alpl Alkaline phosphatase, Danio rerio

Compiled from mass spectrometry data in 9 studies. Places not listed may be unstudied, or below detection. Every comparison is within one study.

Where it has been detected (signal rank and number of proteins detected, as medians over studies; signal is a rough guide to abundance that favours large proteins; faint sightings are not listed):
  ventricle [rank 810 of 5000 (1 study)]
  eye [rank 540 of 1700 (2 studies, 380 to 690)]
  atrium [rank 1100 of 5300 (1 study)]
  endothelial cells [rank 700 of 2000 (1 study)]
  liver [rank 1800 of 5200 (1 study)]
  sperm [rank 2600 of 4700 (1 study)]
  PAC2 cells [rank 3500 of 6400 (1 study)]
  larval trunk [rank 4100 of 6800 (1 study)]

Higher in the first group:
  whole eyes of adult zebrafish | bbs1 knockout vs wild type | 2.1× (n=4)

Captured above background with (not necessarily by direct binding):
  ventricles of adult zebrafish hearts | fully decellularized vs native whole ventricles | quantified only in fully decellularized (n=3)
  ventricles of adult zebrafish hearts | half-decellularized vs native whole ventricles | quantified only in half decellularized (n=3)